## PBLD, Phenazine biosynthesis like protein domain containing in Chlorocebus sabaeus

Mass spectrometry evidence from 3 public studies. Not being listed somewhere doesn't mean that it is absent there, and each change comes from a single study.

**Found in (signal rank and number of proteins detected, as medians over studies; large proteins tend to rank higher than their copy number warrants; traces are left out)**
Vero E6 cells (Chlorocebus sabaeus with Severe acute respiratory syndrome coronavirus 2): rank 1800 of 5300 (2 studies, 930 to 2800)
Vero E6 cells: rank 2700 of 6100 (1 study)
COS-7 cells: rank 3100 of 7900 (1 study)